**Tc00.1047053511737.10 – Uncharacterized protein in Trypanosoma cruzi**

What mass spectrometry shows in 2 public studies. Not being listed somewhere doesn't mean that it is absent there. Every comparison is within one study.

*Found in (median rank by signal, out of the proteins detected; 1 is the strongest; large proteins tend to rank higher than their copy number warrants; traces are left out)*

  amastigotes  no. 200 of 4700 (1 study)
  epimastigotes  no. 440 of 7500 (1 study)
  trypomastigotes  no. 340 of 3400 (1 study)
  cultured cells  no. 330 of 1900 (1 study)
  cultured cells  no. 380 of 1900 (1 study)